**4CLL2 4-coumarate--CoA ligase-like 2, Arabidopsis thaliana**

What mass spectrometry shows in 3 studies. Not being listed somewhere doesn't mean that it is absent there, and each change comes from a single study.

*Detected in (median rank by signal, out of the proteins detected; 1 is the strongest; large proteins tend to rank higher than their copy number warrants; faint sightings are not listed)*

embryo — no. 1200 of 1900 (1 study)
seed — no. 4900 of 7800 (1 study)

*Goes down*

carbon starvation vs control with carbon, in atg7 knockout, in Arabidopsis thaliana plants: quantified only in atg7 control (n=4)